Myomesin-1 (MYOM1), Bos taurus [F1MME6]

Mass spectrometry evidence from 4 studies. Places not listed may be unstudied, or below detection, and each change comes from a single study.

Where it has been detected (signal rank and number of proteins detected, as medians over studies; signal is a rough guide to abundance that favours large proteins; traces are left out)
* longissimus thoracis muscle	no. 36 of 600 (1 study)
* skeletal muscle	no. 57 of 580 (2 studies, 44 to 70)

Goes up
* conventional differentiation medium vs undifferentiated myoblasts in myoblast medium — primary bovine myoblast lines derived from skeletal muscle and expanded in culture — 2.5-fold (n=2)